**Fermt3 (Fermitin family homolog 3) in Mus musculus**

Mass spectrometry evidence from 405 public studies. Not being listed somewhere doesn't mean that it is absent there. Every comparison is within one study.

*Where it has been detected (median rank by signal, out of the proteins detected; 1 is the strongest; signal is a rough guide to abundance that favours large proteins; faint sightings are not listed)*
- preosteoclasts — rank 94 of 5600 (1 study)
- Hoxb8-derived neutrophils — rank 88 of 3900 (1 study)
- blood basophils — rank 100 of 3700 (1 study)
- preMegE bone marrow progenitors — rank 120 of 4200 (1 study)
- bone marrow neutrophils — rank 120 of 3700 (4 studies, 110 to 330)
- bone marrow inflammatory monocytes — rank 160 of 6700 (1 study)
- peritoneal mast cells — rank 150 of 4700 (1 study)
- Hoxb8 progenitor cells — rank 150 of 4800 (1 study)
- lung neutrophils — rank 140 of 4000 (2 studies, 130 to 150)
- Th2 cells — rank 190 of 7200 (2 studies, 150 to 230)
- spleen B cells — rank 190 of 5900 (2 studies, 180 to 210)
- peritoneal macrophages — rank 210 of 6800 (1 study)
- spinal cord macrophages — rank 240 of 8400 (1 study)
- leukemia stem cells — rank 210 of 6100 (2 studies, 210 to 220)
- cytotoxic T cells — rank 240 of 6600 (5 studies, 180 to 270)
- spleen — rank 230 of 6100 (13 studies, middle half 150 to 400)
- peritoneal exudate cells — rank 200 of 4700 (1 study)
- lineage-negative bone marrow cells — rank 190 of 4000 (1 study)
- preCFU-E bone marrow progenitors — rank 200 of 4400 (1 study)
- γδT17 cells — rank 250 of 6100 (1 study)
- alveolar macrophages — rank 210 of 4000 (1 study)
- activated B cells — rank 300 of 7800 (2 studies, 270 to 340)
- MutuDC cells — rank 280 of 6400 (1 study)
- activated CD4+ T cells — rank 240 of 4600 (2 studies, 210 to 270)
- dorsal root ganglion macrophages — rank 150 of 1900 (1 study)
- blood progenitor cells — rank 320 of 8300 (1 study)
- AML cells — rank 270 of 5600 (1 study)
- mast cells — rank 300 of 6600 (1 study)
- cultured microglia — rank 320 of 7000 (1 study)
- T-cell blasts — rank 240 of 4100 (1 study)
- bone marrow monocytes — rank 240 of 4100 (1 study)
- natural killer cells — rank 260 of 4600 (2 studies, 240 to 270)
- naive CD4+ T cells — rank 240 of 3500 (4 studies, 210 to 300)
- Hoxb8-FL cells — rank 210 of 2600 (1 study)
- Ba/F3 cells — rank 290 of 4900 (3 studies, 200 to 360)
- activated splenocytes — rank 300 of 5000 (1 study)
- T cells — rank 300 of 5100 (4 studies, 230 to 460)
- naive CD8+ T cells — rank 290 of 4700 (2 studies, 260 to 330)
- reticulocytes — rank 200 of 2000 (1 study)
- osteoclasts — rank 270 of 3400 (1 study)
- N9 microglia — rank 370 of 6300 (1 study)
- CD4+ T cells — rank 370 of 6100 (9 studies, middle half 330 to 440)
- bone marrow — rank 240 of 2600 (5 studies, 210 to 280)
- macrophages — rank 350 of 5500 (2 studies, 340 to 360)
- Hoxb8-derived macrophages — rank 340 of 5100 (2 studies, 320 to 370)
- blood myeloid cells — rank 380 of 6000 (1 study)
- thymus — rank 440 of 7800 (3 studies, 210 to 550)
- microglia — rank 380 of 5600 (10 studies, middle half 300 to 730)
- lymph node T cells — rank 430 of 7000 (1 study)
- IMG microglial cells — rank 460 of 7700 (2 studies, 390 to 520)
- marginal zone B cells — rank 370 of 4900 (1 study)
- splenic red pulp macrophages — rank 420 of 6400 (1 study)
- splenic marginal zone B cells — rank 370 of 4900 (1 study)
- bone marrow pro/pre-B cells — rank 340 of 4200 (1 study)
- immortalized macrophages — rank 320 of 3400 (2 studies, 310 to 330)
- bone marrow-derived macrophages — rank 330 of 3600 (13 studies, middle half 240 to 410)
- splenic CD4+ T cells — rank 230 of 1700 (1 study)
- CD8+ T cells — rank 480 of 6500 (15 studies, middle half 350 to 520)
- activated T cells — rank 280 of 2300 (1 study)
- hematopoietic stem cells — rank 230 of 1500 (3 studies, 170 to 480)
- fetal liver HSPCs — rank 360 of 3800 (1 study)
- hematopoietic progenitor cells — rank 500 of 6600 (1 study)
- B cells — rank 490 of 6000 (3 studies, 160 to 1000)
- calvaria — rank 420 of 4600 (1 study)
- BV-2 cells — rank 490 of 6000 (5 studies, 420 to 1300)
- J774A.1 cells — rank 360 of 3200 (2 studies, 180 to 540)
- RAW264.7 cells — rank 460 of 4900 (5 studies, 260 to 600)
- synovial fluid — rank 300 of 2000 (1 study)
- dendritic cells — rank 160 of 560 (1 study)
- bone marrow-derived macrophages (Mus musculus with Mycobacterium avium) — rank 320 of 2100 (1 study)
- J774A.1 cells (Mus musculus with Mycobacterium smegmatis) — rank 150 of 430 (1 study)
- RAW264.7 cells (Mus musculus with Streptococcus suis) — rank 390 of 2800 (1 study)
- bone marrow-derived dendritic cells — rank 400 of 2900 (2 studies, 310 to 490)
- glomeruli — rank 740 of 9700 (1 study)
- forearm bone — rank 600 of 6400 (1 study)
- monocytic MDSCs — rank 340 of 1900 (1 study)
- Th17 cells — rank 530 of 4600 (2 studies, 150 to 910)
- gonadal white adipocytes — rank 740 of 7600 (1 study)
- BMA3.1A7 cells — rank 660 of 5500 (1 study)
- pelvis — rank 690 of 6100 (1 study)
- immortalized bone marrow-derived macrophages — rank 590 of 4400 (5 studies, 220 to 670)
- femur — rank 720 of 6200 (1 study)
- bone marrow-derived dendritic cells (Mus musculus with Murine coronavirus) — rank 460 of 2600 (1 study)
- induced regulatory T cells — rank 570 of 3800 (1 study)
- PMJ2-R cells — rank 180 of 370 (1 study)
- bone marrow myeloid cells — rank 170 of 300 (1 study)
- myeloid-derived suppressor cells — rank 190 of 340 (1 study)
- spleen T cells — rank 590 of 3300 (1 study)
- visceral adipose tissue — rank 1000 of 8700 (1 study)
- kidney abscess (Mus musculus with Staphylococcus aureus) — rank 540 of 2100 (1 study)
- hepatocellular carcinoma tumor — rank 420 of 1100 (1 study)
- pre-B cells — rank 690 of 3000 (2 studies, 340 to 1000)
- blood plasma — rank 410 of 1000 (4 studies, 220 to 1300)
- cortical GFP-negative cells — rank 820 of 3900 (2 studies, 350 to 1300)
- mesangial cells — rank 790 of 3500 (1 study)
- LSK hematopoietic stem and progenitor cells — rank 530 of 1500 (1 study)
- lung — rank 1000 of 5400 (20 studies, middle half 600 to 1300)
- forebrain — rank 1300 of 7600 (1 study)
- ascites — rank 560 of 1500 (2 studies)
- glomerular endothelial cells — rank 940 of 4000 (1 study)
- right atrium — rank 1100 of 5500 (2 studies, 820 to 1500)
- kidney glomerulus — rank 1500 of 8800 (1 study)
- intestinal dendritic cells — rank 380 of 580 (1 study)
- liver sinusoidal endothelial cells — rank 1300 of 6500 (1 study)
- bone marrow stromal cells — rank 480 of 800 (1 study)
- aortic root — rank 870 of 2400 (1 study)
- inhibitory forebrain neurons — rank 1100 of 3800 (1 study)
- diaphragm — rank 1500 of 6100 (1 study)
- cecal submucosal edema — rank 860 of 2100 (1 study)
- ear dermis — rank 890 of 2000 (1 study)
- aorta — rank 1300 of 4000 (4 studies, 920 to 2400)
- liver-recruited macrophages — rank 1400 of 4600 (1 study)
- ileum — rank 1300 of 3800 (2 studies, 1000 to 1600)
- subcutaneous white adipose tissue — rank 1700 of 6100 (3 studies, 1100 to 2200)
- back skin dermis — rank 990 of 1900 (1 study)
- bronchoalveolar lavage fluid — rank 1000 of 1900 (2 studies, 710 to 1300)
- thoracic aorta — rank 2100 of 7900 (1 study)
- paw skin — rank 1900 of 6900 (2 studies, 750 to 3100)
- lung tumor — rank 1700 of 5000 (2 studies, 890 to 2400)
- abscess interface (Mus musculus with Staphylococcus aureus) — rank 1100 of 2200 (1 study)
- glomerulus — rank 1800 of 5100 (4 studies, 770 to 3000)
- colon — rank 1900 of 5700 (6 studies, 1300 to 4500)
- subcutaneous adipose tissue — rank 2000 of 6200 (2 studies, 1700 to 2400)
- tendon — rank 1300 of 2300 (1 study)
- left atrium — rank 2000 of 5300 (2 studies, 1400 to 2600)
- sciatic nerve — rank 2300 of 6700 (4 studies, 1300 to 4000)
- peripheral nerve — rank 1500 of 2900 (1 study)
- saliva — rank 1500 of 2700 (1 study)
- aortic arch — rank 1200 of 1700 (1 study)
- heart — rank 1900 of 4500 (23 studies, middle half 1200 to 2800)
- heart left ventricle — rank 2100 of 5000 (3 studies, 1200 to 2500)
- cortical thymic epithelial cells — rank 1600 of 2900 (1 study)
- circle of Willis — rank 1800 of 4000 (1 study)
- ovary — rank 2300 of 5900 (1 study)
- neuroblastoma tumor — rank 2700 of 8200 (2 studies, 2300 to 3100)
- epididymal white adipose tissue — rank 2300 of 5500 (4 studies, 1600 to 2400)
- cortical astrocytes — rank 2600 of 6500 (1 study)
- liver — rank 2400 of 5700 (52 studies, middle half 1900 to 3000)
- corpus callosum — rank 2200 of 4500 (1 study)
- jejunum — rank 2900 of 7600 (2 studies, 2400 to 3400)
- adipose tissue — rank 2700 of 6500 (1 study)
- pancreatic ductal adenocarcinoma xenograft (Homo sapiens with Mus musculus) — rank 1800 of 2800 (1 study)
- colon (Mus musculus with Citrobacter rodentium) — rank 2300 of 4700 (1 study)
- distal colon — rank 2600 of 6000 (1 study)
- intestine — rank 3000 of 8000 (1 study)
- right ventricle — rank 2400 of 4800 (4 studies, 590 to 3100)
- gonadal adipose tissue — rank 2800 of 6400 (1 study)
- proximal colon — rank 2700 of 5900 (1 study)
- back skin — rank 2100 of 3600 (1 study)
- heart infarct border zone — rank 1900 of 2900 (1 study)
- cardiomyocytes — rank 2700 of 5500 (1 study)
- brown adipose tissue — rank 2700 of 5300 (6 studies, 350 to 4100)
- kidney — rank 3000 of 6000 (15 studies, middle half 2500 to 4100)
- left ventricle — rank 2700 of 4800 (5 studies, 820 to 3200)
- small intestine — rank 3200 of 6000 (2 studies, 3000 to 3300)
- mammary xenograft tumor (Homo sapiens with Mus musculus) — rank 3700 of 8100 (1 study)
- cerebral cortex — rank 3500 of 6800 (3 studies, 3200 to 4500)
- hippocampus — rank 3400 of 6500 (7 studies, 1200 to 4900)
- striatum — rank 3400 of 6500 (3 studies, 2600 to 5000)
- brain endothelial cells — rank 3200 of 5500 (3 studies, 2200 to 3300)
- brain — rank 3500 of 6400 (12 studies, middle half 2800 to 4700)
- spermatogonia — rank 3700 of 7300 (1 study)
- cardiac outflow tract — rank 3500 of 6200 (1 study)
- skin — rank 3300 of 5500 (2 studies, 1500 to 5000)
- stomach — rank 3900 of 7700 (3 studies, 2700 to 4100)
- pancreas — rank 3900 of 7400 (2 studies, 3600 to 4100)
- midbrain — rank 3200 of 5100 (1 study)
- gastric epithelial cells — rank 3000 of 4400 (1 study)
- tenocytes — rank 3800 of 6200 (1 study)
- round spermatids — rank 4300 of 7000 (1 study)
- embryo head — rank 4800 of 7400 (1 study)
- intestinal epithelial cells — rank 4800 of 7300 (1 study)
- spinal cord — rank 4800 of 6900 (1 study)
- dorsal root ganglion — rank 5500 of 8800 (2 studies, 5200 to 5700)
- thalamus — rank 5500 of 8800 (1 study)
- large intestine — rank 5100 of 7300 (1 study)
- somites — rank 5400 of 7800 (1 study)
- anterior presomitic mesoderm — rank 5400 of 7800 (1 study)
- fibroblasts — rank 5500 of 7900 (1 study)

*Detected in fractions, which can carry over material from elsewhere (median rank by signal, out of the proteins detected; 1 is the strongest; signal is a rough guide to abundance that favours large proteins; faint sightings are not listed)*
- T-cell blasts, T-cell immunological synaptosomes — rank 68 of 3300 (1 study)
- blood serum, extracellular vesicles (Mus musculus with Leishmania infantum) — rank 26 of 280 (1 study)
- bone marrow neutrophils, neutrophil extracellular traps — rank 130 of 4600 (1 study)
- blood plasma, extracellular vesicles — rank 76 of 1100 (2 studies, 71 to 80)
- brain endothelial cells, extracellular vesicles — rank 180 of 4900 (1 study)
- bone marrow, cytoplasm — rank 230 of 7300 (1 study)
- bone marrow neutrophils, neutrophil extracellular traps (Mus musculus with SFTS virus) — rank 180 of 4200 (1 study)
- C2C12 cells, extracellular vesicles — rank 79 of 540 (1 study)
- Melan-A cells, extracellular vesicles — rank 100 of 830 (1 study)
- T cells, extracellular vesicles — rank 95 of 620 (1 study)
- splenic dendritic cells, plasma membrane — rank 150 of 1400 (1 study)
- blood serum, depleted of abundant proteins — rank 120 of 780 (3 studies, 61 to 120)
- spleen, integral membranes — rank 200 of 2200 (1 study)
- MH-S cells, extracellular vesicles — rank 280 of 4300 (1 study)
- RAW264.7 cells, phagosomes — rank 230 of 2800 (1 study)
- cytotoxic T cells, extracellular vesicles — rank 140 of 1100 (2 studies, 130 to 160)
- bone marrow-derived macrophages, extracellular vesicles — rank 140 of 830 (1 study)
- T-cell blasts, exosomes — rank 280 of 3100 (1 study)
- MIN6 cells, extracellular vesicles — rank 170 of 1100 (1 study)
- bone marrow, membranes — rank 480 of 8500 (1 study)
- pancreatic ductal adenocarcinoma cells, integrin adhesion complexes — rank 110 of 420 (1 study)
- 67NR cells, extracellular vesicles — rank 130 of 510 (1 study)
- COPI vesicles — rank 140 of 560 (1 study)
- heart, mitochondria — rank 290 of 2000 (1 study)
- lung, nuclear extract — rank 620 of 7400 (1 study)
- RAW264.7 cells, exosomes — rank 210 of 790 (1 study)
- J774 macrophages, light membranes — rank 420 of 3100 (1 study)
- induced regulatory T cells, cell surface — rank 380 of 2400 (1 study)
- gonadal white adipocytes, culture medium — rank 650 of 6900 (1 study)
- bone marrow c-Kit+ cells, culture medium — rank 290 of 1000 (1 study)
- bone marrow-derived macrophages, culture medium — rank 360 of 1200 (1 study)
- lung, extracellular vesicles — rank 790 of 3600 (1 study)
- liver, cytoplasm — rank 1200 of 6600 (1 study)
- brain microvessels, microvascular fragments — rank 1900 of 9100 (1 study)

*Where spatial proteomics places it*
- cytoplasm (UniProt gives cell projection and podosome) — liver

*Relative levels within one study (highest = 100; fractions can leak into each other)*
- mesangial cells 100, glomerular endothelial cells 87, podocytes 6
- lung 100, thymus 61, spleen 50, kidney 1
- bone marrow 100, spleen 83, lung 27, subcutaneous white adipose tissue 9, down to large intestine 2
- paw skin 100, sciatic nerve 10, dorsal root ganglion 7, dorsal spinal cord 5
- fractions of 4T1 cells: small extracellular vesicles 100, large extracellular vesicles 9, 2800 g pellet 4, blebbisomes 2, down to motile vesicles 2

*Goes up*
- high-fat diet vs normal chow diet [aorta arch of adult male Ldlr-/- mice]: quantified only in High-fat diet (n=5)
- high-fat diet vs normal chow diet [interscapular brown adipose tissue of mice]: 1.4-fold (n=4)
- C. rodentium-attached vs non-attached cells, wild-type infection at 6 dpi [EpCAM+ colonic epithelial cells sorted from distal colon of C57BL/6 mice]: 2.6-fold (n=3)
- C. rodentium-attached vs non-attached cells, CRM12 infection at 6 dpi [EpCAM+ colonic epithelial cells sorted from distal colon of C57BL/6 mice]: 1.9-fold (n=3)
- lysolecithin lesion at 7 dpi vs no injection [corpus callosum of mice]: 3.6-fold (n=4)
- lysolecithin lesion at 14 dpi vs no injection [corpus callosum of mice]: 4.1-fold (n=5)
- treated vs untreated [distal colon of mice]: 1.9-fold (n=8)
- 8 weeks high-fat diet vs 8 weeks regular chow [epididymal visceral white adipose tissue of mice]: 7.7-fold (n=5)
- 4 weeks high-fat diet then 4 weeks chow vs 8 weeks regular chow [epididymal visceral white adipose tissue of mice]: 6.9-fold (n=5)
- medium from Atg7 knockout adipocytes vs medium from wild type adipocytes, both on high-fat diet [medium conditioned for 24 h by gonadal white adipose tissue adipocytes from high-fat-diet-fed mice]: 1.6-fold (n=4)
- Tg-SwDI vs wild type, both placebo treated [hippocampus of female mice]: 1.3-fold (n=4)
- day 4 neutrophils vs day 0 progenitors, control cells [neutrophils differentiated from mouse Hoxb8 cells for 4 days vs mouse Hoxb8 cell-derived progenitors, before differentiation]: 2.2-fold (n=3)
- unilateral ureteral obstruction vs sham operation [kidney of adult mice]: 16-fold (n=5)
- liver-specific Uox knockout vs control [kidney of mice with hepatocyte-specific Uox deletion and control mice]: 2.3-fold (n=6)
- CDAHFD vs regular chow [liver of mice]: 1.8-fold (n=6)
- CCl4 vs olive oil control [liver of male C57BL/6 mice]: 1.6-fold (n=3)
- C26 tumour-bearing cachexia vs PBS control, both vehicle-treated [liver of adult male CD2F1 mice]: 2.1-fold (n=4)
- fast food-mimicking diet vs low-fat diet, both at 22 °C for 16 weeks [liver of adult male mice]: 1.9-fold (n=6)
- fast food-mimicking diet vs low-fat diet, both at 22 °C for 24 weeks [liver of adult male mice]: 1.9-fold (n=6)
- bleomycin vs saline, in Vcan heterozygous mice [lung tissue of mice]: 1.8-fold (n=3)
- Neisseria OMVs (50 µg/mL, 24 h) vs PBS [mouse macrophages in culture]: 1.7-fold (n=3)
- IgE, IL-4 and IL-33 vs untreated [cultured primary mouse mast cells]: 1.5-fold (n=4)
- cerulein-induced acute pancreatitis vs sham [pancreas of mice]: 2.4-fold (n=6)
- treated vs untreated [proximal colon of mice]: 2.3-fold (n=8)
- Pkp2 conditional knockout vs control [right ventricle of mice]: 2-fold (n=5)
- spared nerve injury vs sham surgery, 14 days after [sciatic nerve of 4-week-old male mice]: 1.9-fold (n=6)
- skin incision vs sham [skin of mice]: 3.8-fold (n=3)
- imiquimod with vehicle gel vs vehicle gel only [back skin of adult mice]: 3.6-fold (n=6)
- smooth muscle-specific LRP1 knockout vs wild type [superior mesenteric artery of 14-week-old mice]: quantified only in LRP1 knockout (n=4)
- corneal abrasion (18 h) vs basal, in Pax6+/+ mice [tears of adult female mice]: 1.6-fold (n=5)
- human aromatase overexpression (AROM+) vs wild type [testis of 11-month-old male mice]: quantified only in AROM+ (n=3)
- high-fat diet vs control diet [visceral white adipose tissue of adult male C57BL/6 mice]: 2.1-fold (n=6)
- high-fat diet in low responders vs control diet [visceral white adipose tissue of adult male C57BL/6 mice]: 1.7-fold (n=6)

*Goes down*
- activated vs naive [primary B cells from mouse lymph nodes]: 1.6-fold (n=3)
- anti-IgM (40 h) vs naive [B cells purified from lymph nodes of adult C57BL/6 mice]: 1.8-fold (n=3)
- anti-IgM + anti-CD40 (40 h) vs naive [B cells purified from lymph nodes of adult C57BL/6 mice]: 2-fold (n=3)
- anti-IgM + anti-CD40 + IL-4 (40 h) vs naive [B cells purified from lymph nodes of adult C57BL/6 mice]: 2.1-fold (n=3)
- anti-IgM + IL-4 (40 h) vs naive [B cells purified from lymph nodes of adult C57BL/6 mice]: 2.3-fold (n=3)
- 5 days after Trypanosoma brucei brucei infection vs before infection, in control Black mice [blood plasma of C57BL/6 (Black) mice]: 7.4-fold (n=4)
- LPS (6 h) vs untreated [immortalized mouse macrophages (wild type)]: 1.7-fold (n=3)
- high-fat diet-induced obesity vs chow-fed control [inguinal white adipose tissue of adult male C57BL/6J mice]: 2-fold (n=5)
- sepsis-associated acute kidney injury vs sepsis without kidney injury, both 24 h after LPS [kidney of adult male C57BL/6 mice]: 2.8-fold (n=6)
- NPLC0393 vs no NPLC0393, both with CCl4 [liver of male C57BL/6 mice]: 1.5-fold (n=3)
- 4 weeks vs 1 week of age [liver of C57BL/6J mice]: 2.7-fold (n=10)
- APP NL-G-F knock-in vs wild type, 12 months old [CD11b-positive microglia isolated from cerebrum of mice]: 1.5-fold (n=3)
- zileuton vs vehicle gel, both with imiquimod [back skin of adult mice]: 1.6-fold (n=6)
- cold (5 °C) vs thermoneutral (30 °C), 3 weeks [subcutaneous white adipose tissue of male C57BL/6J mice]: 1.6-fold (n=5)

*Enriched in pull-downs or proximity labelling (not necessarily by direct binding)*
- BTLA-OST pull-down vs untagged control pull-down, pervanadate for 30 s [anti-Strep-tag affinity purifications from activated CD4+ effector T cells of mice]: 19-fold (n=3)

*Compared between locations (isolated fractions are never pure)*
- GFP-positive interneurons vs GFP-negative cells, both from sham mice [Mus musculus]: 6.2-fold lower (n=6)
- kidney vs brain [Mus musculus]: 1.6-fold higher (n=2)
- kidney vs liver, ZT7 [Mus musculus nuclear extract]: 1.9-fold lower (n=3)
- abscess vs cortex, 4 days post infection [Mus musculus]: quantified only in Abscess 4 dpi (n=3)
- liver vs brain [Mus musculus]: 1.7-fold higher (n=2)
- lung vs kidney [Mus musculus]: 65-fold higher (n=3)
- lung vs liver, ZT7 [Mus musculus nuclear extract]: 16-fold higher (n=3)
- lung vs liver, ZT10 [Mus musculus nuclear extract]: 22-fold higher (n=3)
- podocytes vs endothelial cells [Mus musculus]: 14-fold lower (n=5)
- preCFU-E vs preMegE, both wild type [Mus musculus]: 1.6-fold lower (n=3)
- right atrium vs right ventricle [heart tissue of mice]: 2.7-fold higher (n=3)
- TIS vs parental cell lysate [Mus musculus T-cell blasts]: 6.4-fold higher (n=3)
- exosomes vs parental cell lysate [Mus musculus T-cell blasts]: 1.9-fold higher (n=3)
- TIS vs parental cell lysate [Mus musculus T-cell blasts]: 5.3-fold higher (n=3)
- exosomes vs parental cell lysate [Mus musculus T-cell blasts]: 3.1-fold higher (n=3)